Title: Bordetella pertussis Sulfurtransferase (BP2280)

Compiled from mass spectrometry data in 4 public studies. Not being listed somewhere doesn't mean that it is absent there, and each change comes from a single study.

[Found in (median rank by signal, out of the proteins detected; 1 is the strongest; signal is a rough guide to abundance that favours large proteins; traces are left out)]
  cultured cells: no. 1000 of 1500 (3 studies, 740 to 1400)

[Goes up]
  iron-depleted vs iron-replete medium, hfq mutant — Bordetella pertussis Tohama I cultured in Steiner-Scholte medium — 2.7x (n=4)

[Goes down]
  hfq deletion vs wild type, both in iron-replete medium — Bordetella pertussis Tohama I cultured in Steiner-Scholte medium — 1.7x (n=4)